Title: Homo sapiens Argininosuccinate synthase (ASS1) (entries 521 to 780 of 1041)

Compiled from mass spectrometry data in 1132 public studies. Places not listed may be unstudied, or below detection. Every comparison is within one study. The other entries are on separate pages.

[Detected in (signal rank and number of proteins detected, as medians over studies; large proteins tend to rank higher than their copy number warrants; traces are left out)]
hepatocyte-like cells | #2000 of 3300 (1 study)
CHME3 cells | #2200 of 3800 (1 study)
trophoblast stem cells | #2600 of 5200 (2 studies, 2200 to 3000)
KYSE-270 cells | #3300 of 8300 (1 study)
stem cell-derived islets | #2500 of 4700 (1 study)
fibroblasts (Homo sapiens with human cytomegalovirus) | #2900 of 6600 (1 study)
OCI-AML5 cells | #2800 of 5900 (1 study)
peripheral blood AML blasts | #2700 of 5500 (1 study)
fibroblasts (Homo sapiens with Murine respirovirus) | #3100 of 7300 (1 study)
SIG-M5 cells | #2800 of 5800 (1 study)
H9 embryonic stem cells | #2500 of 4600 (1 study)
brain | #2800 of 5700 (2 studies, 1900 to 3700)
CD4+ CAR-T cells | #2700 of 5100 (1 study)
adipose-derived stem cells | #2100 of 3100 (1 study)
temporal lobe | #2300 of 3800 (1 study)
right atrial appendage | #2400 of 3900 (1 study)
pancreatic cancer cells | #3200 of 7000 (2 studies, 2500 to 3800)
diffuse intrinsic pontine glioma cells | #2400 of 3800 (1 study)
IGROV1 cells | #2800 of 5200 (1 study)
NLF cells | #2300 of 3600 (1 study)
pleura | #2900 of 5500 (1 study)
A2780 cells | #3300 of 7300 (1 study)
A549-hACE2 cells | #3200 of 6700 (1 study)
placental villi | #2200 of 3200 (1 study)
A549 cells (Homo sapiens with Influenza A virus) | #3600 of 8800 (2 studies, 2800 to 4500)
MRC-5 cells | #3000 of 5900 (1 study)
A549-hACE2 cells (Homo sapiens with Severe acute respiratory syndrome coronavirus 2) | #3200 of 6700 (1 study)
BEAS-2B cells | #2900 of 5100 (2 studies, 1600 to 4100)
HK-2 cells (Homo sapiens with Severe acute respiratory syndrome coronavirus 2) | #2600 of 4300 (1 study)
teratoma | #2300 of 3400 (1 study)
Huh7 xenograft tumor (Homo sapiens with Mus musculus) | #2700 of 4400 (1 study)
HBEC3-KT cells | #2700 of 4600 (1 study)
MRC-5 cells (Homo sapiens with Simian adenovirus Y25 with Severe acute respiratory syndrome coronavirus 2) | #3100 of 5900 (1 study)
iPSC-derived dopaminergic neurons | #3800 of 8800 (1 study)
EBC-1 cells | #3500 of 7100 (1 study)
meibomian gland carcinoma cells | #2500 of 3800 (1 study)
MFM223 and MDA-MB-231 cells | #3500 of 6900 (1 study)
HMC3 cells | #3800 of 8200 (1 study)
vertebra bone marrow | #3100 of 5400 (1 study)
bone marrow mesenchymal stem cells | #2600 of 4000 (3 studies, 850 to 2800)
germinal vesicle oocytes | #3300 of 6000 (1 study)
C-28/I2 cells | #2600 of 3800 (1 study)
NT2-D1 cells | #2900 of 4800 (1 study)
LM2 cells | #3600 of 7400 (1 study)
peripheral blood leukemia cells | #3300 of 5600 (3 studies, 3000 to 3300)
Panc-1 cells | #3600 of 6600 (2 studies, 2600 to 4500)
LPS141 cells | #3600 of 6600 (1 study)
K562 cells | #3900 of 7700 (7 studies, 1700 to 5200)
occipital artery | #2900 of 4200 (1 study)
microglia | #3800 of 7200 (1 study)
high-grade glioma | #3100 of 4600 (1 study)
A375 cells | #3800 of 6800 (2 studies, 2900 to 4700)
SCaBER cells | #3400 of 5400 (1 study)
blood outgrowth endothelial cells | #4200 of 8300 (1 study)
A549-ACE2 cells (Homo sapiens with Severe acute respiratory syndrome coronavirus 2) | #3700 of 6300 (1 study)
A549 cells | #4000 of 7300 (13 studies, middle half 3100 to 4200)
Flp-In T-REx 293 cells | #4300 of 8300 (1 study)
cardiac endothelial cells | #4400 of 8400 (1 study)
cholangiocytes | #4100 of 7500 (1 study)
KG-1 cells | #3800 of 6000 (1 study)
OVCAR-8 cells | #3900 of 6300 (2 studies, 3800 to 4000)
SK-MEL-28 cells | #5200 of 11000 (1 study)
OV231 cells | #4200 of 7200 (1 study)
IMR-90 cells | #4400 of 7500 (1 study)
skin tumor | #4100 of 6500 (1 study)
giant cell tumor of bone cells | #4300 of 7000 (1 study)
GAMG cells | #4200 of 6600 (1 study)
H441 cells | #4500 of 7600 (1 study)
cardiac organoids | #4200 of 6600 (1 study)
neural stem cells | #4800 of 8400 (2 studies, 4600 to 5000)
CD8+ CAR-T cells | #4200 of 6400 (1 study)
A549 cells (Homo sapiens with Simian adenovirus Y25 with Severe acute respiratory syndrome coronavirus 2) | #4300 of 6400 (1 study)
N/TERT-1 keratinocytes | #4600 of 6900 (1 study)
liver endothelial cells | #5100 of 8400 (1 study)
HUVEC | #5300 of 8900 (2 studies, 4800 to 5800)
iPSC-derived macrophages | #5400 of 9100 (1 study)
placenta barrier model | #4800 of 7000 (1 study)
JJN-3 cells | #5300 of 8400 (1 study)
HMy2.C1R cells | #5400 of 7700 (1 study)
TT cells | #5600 of 8100 (1 study)
kidney endothelial cells | #5800 of 8500 (1 study)

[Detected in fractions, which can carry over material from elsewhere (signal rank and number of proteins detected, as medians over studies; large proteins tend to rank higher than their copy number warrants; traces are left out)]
liver, S9 fraction | #20 of 850 (1 study)
primary hepatocytes, culture medium | #22 of 870 (1 study)
liver, microsomes | #49 of 3800 (1 study)
RPMI 8226 cells, cell surface | #55 of 2900 (2 studies, 36 to 74)
liver, RIPA-soluble fraction | #50 of 2200 (1 study)
liver, low-speed pellet | #82 of 3600 (1 study)
glomerulus, cellular fraction | #67 of 2300 (1 study)
HepaRG cells, culture medium | #37 of 640 (1 study)
breast adipose tissue, extracellular vesicles | #76 of 2300 (1 study)
liver, RIPA-insoluble fraction | #69 of 1600 (1 study)
MRC-5 cells, extracellular vesicles | #58 of 830 (1 study)
NGP cells, plasma membrane | #160 of 5500 (1 study)
kidney tubulointerstitium, extracellular matrix-enriched fraction | #88 of 1500 (1 study)
MDA-MB-231 cells, exosomes | #61 of 530 (1 study)
iPSC-derived cortical neurons, insoluble fraction | #150 of 3200 (1 study)
podocytes, integrin adhesion complexes | #48 of 280 (1 study)
LoVo cells, extracellular vesicles | #130 of 2000 (1 study)
bronchial epithelial cells, mucus | #200 of 4000 (1 study)
glomerulus, extracellular matrix-enriched fraction | #100 of 1100 (1 study)
nasal epithelial cells, mucus | #220 of 4000 (1 study)
HaCaT cells, culture medium | #130 of 1200 (2 studies, 110 to 150)
urine, extracellular vesicles | #150 of 1500 (9 studies, middle half 120 to 230)
MCF-7 cells, extracellular vesicles | #180 of 2100 (3 studies, 120 to 500)
SiHa cells, cytoplasm | #180 of 2200 (1 study)
iPSC-derived astrocytes, extracellular vesicles | #240 of 3600 (1 study)
kidney tubulointerstitium, cellular fraction | #180 of 2000 (1 study)
HCT116 cells, extracellular vesicles | #100 of 630 (1 study)
THP-1 cells, culture medium | #190 of 2000 (1 study)
NB-EBC1 cells, plasma membrane | #310 of 5000 (1 study)
OE21 cells, culture medium | #160 of 1200 (1 study)
MDA-MB-468 cells, culture medium | #230 of 2400 (1 study)
kidney machine perfusate, depleted of abundant proteins | #120 of 600 (1 study)
DiFi cells, extracellular nanoparticles | #170 of 1300 (1 study)
T cells, extracellular vesicles | #110 of 560 (1 study)
MCF7 cells, cytosol | #140 of 810 (1 study)
liver, mitochondria | #110 of 480 (1 study)
MCF10A cells, extracellular vesicles | #190 of 1300 (2 studies, 150 to 220)
SK-MEL-147 cells, extracellular vesicles | #110 of 500 (1 study)
blood, depleted of abundant proteins | #140 of 710 (1 study)
virions (Human betaherpesvirus 5 with Homo sapiens) | #280 of 2800 (1 study)
SUP-B15 cells, cell surface | #260 of 2300 (1 study)
amniotic fluid, extracellular vesicles | #350 of 4100 (2 studies, 340 to 360)
MOLM-14 cells, extracellular vesicles | #310 of 2800 (1 study)
MIHA cells, extracellular vesicles | #250 of 1800 (1 study)
LS1034 cells, culture medium | #450 of 5700 (1 study)
bronchial epithelial cells, apical secretome | #140 of 500 (1 study)
C91/PL cells, virions (Homo sapiens with Human T-lymphotropic virus 1) | #280 of 2100 (1 study)
786-O cells, extracellular vesicles | #170 of 690 (1 study)
SW480 cells, extracellular vesicles | #260 of 1600 (2 studies, 220 to 310)
colorectal cancer cell lines, culture medium | #420 of 4100 (1 study)
iPSC-derived astrocytes, extracellular vesicles (Homo sapiens with JC polyomavirus) | #400 of 3600 (1 study)
foreskin fibroblasts, cytoplasm | #530 of 5900 (1 study)
adipocytes, culture medium | #280 of 1600 (1 study)
hippocampus, lysis buffer extract | #470 of 4300 (1 study)
skin, cellular extract | #290 of 1500 (1 study)
BV-173 cells, cell surface | #400 of 2500 (1 study)
BxPC-3 cells, extracellular vesicles (Homo sapiens with Rattus norvegicus) | #250 of 960 (1 study)
retina, lysis buffer extract | #580 of 4400 (1 study)
engineered vascular tissue, ECM-enriched extract (guanidine) | #780 of 7800 (1 study)
HD-MB03 cells, nucleus | #410 of 2200 (1 study)
U937 cells, culture medium | #410 of 2100 (1 study)
SW480 cells, culture medium | #570 of 3700 (2 studies, 410 to 730)
3D bone model, culture medium | #460 of 2300 (1 study)
spinal cord, synaptoneurosomes | #710 of 5500 (1 study)
Caco-2 cells, extracellular vesicles | #400 of 1700 (1 study)
RT4 cells, amyloid fraction | #350 of 1300 (1 study)
A431 cells, culture medium | #330 of 1100 (1 study)
HepG2 cells, culture medium | #330 of 1100 (1 study)
SK-BR-3 cells, membranes | #490 of 2500 (1 study)
KE-37 cells, centrosomes | #550 of 3000 (1 study)
LoVo cells, culture medium | #460 of 2100 (1 study)
pancreatic cancer cell lines, culture medium | #650 of 4100 (1 study)
LNCaP cells, extracellular vesicles | #670 of 3800 (1 study)
ascites, extracellular vesicles | #610 of 2900 (1 study)
angular gyrus, sarkosyl-insoluble fraction | #730 of 4000 (1 study)
IMR-5 cells, plasma membrane | #780 of 4500 (1 study)
pancreatic ductal adenocarcinoma cells, secretome | #650 of 3100 (1 study)
pancreatic cancer cell lines, cell surface | #700 of 3600 (1 study)
HEK293 cells, soluble fraction | #810 of 4300 (1 study)
adipocytes, mitochondria | #550 of 2000 (1 study)
cancer-associated fibroblasts, culture medium | #810 of 4100 (1 study)
appendix, lysosome-enriched fraction | #600 of 2100 (1 study)
neuroblastoma xenograft, plasma membrane | #850 of 4400 (1 study)
Caco-2 cells, culture medium | #610 of 2200 (1 study)
hippocampus, RIPA buffer extract | #870 of 4200 (1 study)
kidney organoids, extracellular matrix | #810 of 3500 (1 study)
retina, RIPA buffer extract | #920 of 4600 (1 study)
MOLM-13 cells, mitochondria | #630 of 2100 (1 study)
HNSCC cell lines, culture medium | #760 of 3000 (1 study)
AMO-1 cells, cell surface | #810 of 3300 (2 studies, 700 to 920)
NBL-S cells, plasma membrane | #990 of 4800 (1 study)
white matter, extracellular vesicles | #840 of 3500 (1 study)
naive pluripotent stem cells, chromatin | #1100 of 5600 (1 study)
SK-N-BE(2)-C cells, plasma membrane | #1000 of 4900 (1 study)
fibroblasts, cytosol (Homo sapiens with Murine respirovirus) | #1200 of 5900 (1 study)
HEK293 cells, cytosol | #890 of 3500 (1 study)
RS4;11 cells, cell surface | #780 of 2600 (1 study)
BLaER1 cells, chromatin | #1100 of 4800 (1 study)
fibroblasts, cytosol | #1300 of 6100 (1 study)
engineered vascular tissue, soluble extract | #1500 of 8100 (1 study)
colorectal cancer organoids, culture medium | #1100 of 3700 (1 study)
LAPC-4 cells, extracellular vesicles | #1400 of 5600 (1 study)
lung cancer cell lines, culture medium | #1200 of 4100 (1 study)
HBEC34-KT cells, culture medium | #1300 of 5000 (1 study)
HEK293T cells, extracellular vesicles | #1200 of 4200 (1 study)

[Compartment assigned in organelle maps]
cytosol | U2OS cells, HEK293 cells, SGBS adipocytes, SGBS preadipocytes, THP-1 cells, iNeurons, HaCaT cells, A549 cells

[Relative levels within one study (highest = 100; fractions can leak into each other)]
autonomic ganglia cancer cell lines 100, large intestine cancer cell lines 16, breast cancer cell lines 16, bone cancer cell lines 13, down to skin cancer cell lines 2
PC-3 cells 100, RERF-LC-KJ cells 31, ABC-1 cells 4
HCC1187 cells 100, SK-BR-3 cells 83, HCC70 cells 71, HCC1937 cells 50, down to BT-549 cells 23
MDA-MB-468 cells 100, HCC2157 cells 74, HCC1599 cells 73, HCC1937 cells 58, down to BT-549 cells 27
foreskin fibroblasts 100, embryoid bodies 65, induced pluripotent stem cells 43
induced pluripotent stem cells 100, HT-29 cells 38, RKO cells 20
SUP-B15 cells cell surface 100, BV-173 cells cell surface 67, RS4;11 cells cell surface 23, BEL-1 cells cell surface 13, down to SEM cells cell surface 1
BT-20 cells 100, HCC1937 cells 47, T47D cells 29, MCF7 cells 20, down to MDA-MB-415 cells 3
RS4;11 cells 100, NB4 cells 96, MOLM-13 cells 88, THP-1 cells 63, down to UT-7 cells 1
RPMI-7951 cells 100, G-361 cells 5, SK-MEL-1 cells 2, A375 cells 1, down to SK-MEL-3 cells 1
SUP-B15 cells 100, ALL-PO cells 81, COG-LL-402h cells 51, Jurkat cells 47, down to RPMI-8402 cells 4
COR-L24 cells 100, SU.86.86 cells 26, KYSE-270 cells 11, TT cells 3
foreskin fibroblasts 100, 2102Ep cells 56, embryonic stem cells 43
SK-BR-3 cells membranes 100, Caco-2 cells membranes 27
NUGC cells 100, MKN cells 19
induced pluripotent stem cells 100, iPSC-derived endothelial cells 3
SK-N-AS cells 100, CAL-33 cells 24, Jurkat cells 10, HEK293T cells 1
adipocytes 100, white adipose tissue 52, stromal vascular fraction 17
U2OS cells 100, HCT116 cells 47, HEK293T cells 19, RPE1 cells 3
PLC/PRF/5 cells 100, Hep3B cells 3, SNU-182 cells 2, HepG2 cells 2, down to HLE cells 1
NCI-H1975 cells 100, A431 cells 48, Jurkat cells 14, MCF7 cells 14, down to K562 cells 4
U266 cells extracellular vesicles 100, H929 cells extracellular vesicles 11, MM.1S cells extracellular vesicles 2
HPAC cells 100, SW1990 cells 50, AsPC-1 cells 48, MIA PaCa-2 cells 16, down to Panc 10.05 cells 2
MCF7 cells 100, Jurkat cells 38, LNCaP cells 33, U2OS cells 32, down to K562 cells 1
NCI-H1437 cells culture medium 100, NCI-H1975 cells culture medium 30, NCI-H23 cells culture medium 8
NBL-S cells 100, NLF cells 20
GIN31 cells membranes 100
KURAMOCHI cells 100, NIH:OVCAR-3 cells 49, OVSAHO cells 48, CaOV3 cells 27, down to A2780 cells 1
gastric tumor tissue 100, gastric tumor stroma 6, gastric tumor tissue immune cells 2
MCF10A cells 100, BT-549 cells 21, MDA-MB-231 cells 1
fractions of MDA-MB-231 cells: small extracellular vesicles 100, motile vesicles 35, large extracellular vesicles 25, blebbisomes 17

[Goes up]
human 22Rv1 prostate cancer cells; long-term zinc treatment vs untreated: 110-fold (n=3)
human A431 epidermoid carcinoma cells; gefitinib (48 h) vs untreated, both with BCL6 siRNA: 1.5-fold (n=3)
human A549 cells; PR8 virus with NS1 F103/M106 infection vs mock: 1.6-fold (n=6)
human A549 lung adenocarcinoma cells; bleomycin (60 ug/mL, 72 h) vs DMSO control: 2.1-fold (n=5)
human A549 cells; influenza A virus infection (18 h) vs mock: 1.9-fold (n=3)
human A549-ACE2 cells; SARS-CoV-2 infection (24 h) vs uninfected: 1.6-fold (n=2)
human A673 Ewing sarcoma cells with doxycycline-inducible EWSR1-FLI1 shRNA; doxycycline-induced EWSR1-FLI1 knockdown vs untreated: 3.2-fold (n=3)
ascending colon biopsies from pediatric patients; Crohn's disease affected area vs control: 3-fold (n=32)
ascending colon biopsies from pediatric patients; ulcerative colitis affected area vs control: 3.9-fold (n=30)
ascending colon biopsies from pediatric patients; ulcerative colitis affected area vs non-affected area: 4.6-fold (n=9)
human ASC/TERT1 adipose-derived mesenchymal stem cells carrying an empty vector; osteogenic induction for 14 days vs growth medium (day 0), mock control cells: 5.1-fold (n=3)
human ASC/TERT1 adipose-derived mesenchymal stem cells carrying a control shRNA vector; osteogenic induction for 14 days vs growth medium (day 0), control shRNA cells: 5.2-fold (n=3)
primary B cells isolated from human peripheral blood and cultured; EBV infection (2 days) vs uninfected: 2.7-fold (n=3)
primary B cells isolated from human peripheral blood and cultured; EBV infection (4 days) vs uninfected: 2.2-fold (n=3)
primary B cells isolated from human peripheral blood and cultured; EBV infection (7 days) vs uninfected: 1.9-fold (n=3)
primary B cells isolated from human peripheral blood and cultured; EBV infection (14 days) vs uninfected: 2.8-fold (n=3)
primary B cells isolated from human peripheral blood and cultured; EBV infection (28 days) vs uninfected: 2.4-fold (n=3)
human BE(2)-C MYCN-amplified neuroblastoma cells; MitoQ vs untreated: 1.5-fold (n=3)
human BT474 breast cancer cells; 20 µM E2 vs untreated: 1.5-fold (n=4)
human cerebral organoids derived from stem cells; day 70 vs day 0 of differentiation: 1.3-fold (n=4)
differentiated epithelial cells of human colon organoids grown in vitro vs stem cells of human colon organoids grown in vitro; differentiated cells vs stem cells: 3.3-fold (n=3)
goblet cells of human colon organoids grown in vitro vs stem cells of human colon organoids grown in vitro; goblet cells vs stem cells: 1.9-fold (n=3)
10-week cortical organoids differentiated from human induced pluripotent stem cells vs human induced pluripotent stem cells (UCLiOO017-A-1 line); cortical organoids (BrainPhys medium) vs undifferentiated iPSCs: 2.7-fold (n=3)
adipocytes differentiated in culture from stromal vascular fraction cells of human subcutaneous adipose tissue; rosiglitazone vs solvent control: 3.1-fold (n=7)
embryoid bodies differentiated from human hi12 iPSCs vs human hi12 induced pluripotent stem cells; embryoid bodies vs iPSCs: 1.5-fold (n=3)
esophageal biopsies from people; active eosinophilic esophagitis vs controls without active disease: 2.4-fold (n=15)
esophageal biopsies from humans; Barrett's esophagus vs normal esophagus: 3.5-fold (n=5)
human EW-22 Ewing sarcoma cells with doxycycline-inducible EWSR1-FLI1 shRNA; doxycycline-induced EWSR1-FLI1 knockdown vs untreated: 2.3-fold (n=3)
microdissected parenchymal regions of pancreas from pancreatic ductal adenocarcinoma patients; neoplastic parenchyma vs histologically healthy acinar parenchyma: 3.9-fold (n=9)
patient-derived GNS166 glioma stem cells cultured as adherent neural stem cell cultures; 5 µM FRB44 vs untreated: 2.1-fold (n=4)
patient-derived GNS166 glioma stem cells cultured as adherent neural stem cell cultures; 5 µM FRB56 vs untreated: 1.9-fold (n=4)
human HaCaT keratinocyte cell line; conditioned medium from UVA-irradiated NHEK vs from non-irradiated NHEK: 1.7-fold (n=7)
human HAP1 cells; USP18 knockout vs wild type, both treated with IFN: 2.7-fold (n=3)
human HEK293 cells; MRPS27 knockout vs wild type: 4.7-fold (n=4)
human HEK293 cells; MRPS31 knockout vs wild type: 2.3-fold (n=4)
human HEK293 cells; Tim8b knockout vs wild type, both untreated: 1.5-fold (n=3)
mitochondria isolated from human HEK293 cells; YME1L siRNA vs control siRNA, in Tim8b knockout: 1.8-fold (n=3)
human HEK293 Flp-In T-REx cells; ATP5MG-tFT expression vs no fusion protein: 1.6-fold (n=4)
human HEK293 Flp-In T-REx cells; ATP5MG-tFT vs ILE-Deg-tFT expression: 1.8-fold (n=4)
human HEK293 cells; MFN2 knockout vs wild type: 2.4-fold (n=5)
human HEK293 cells; COX6B1 knockout vs wild type: 3.2-fold (n=3)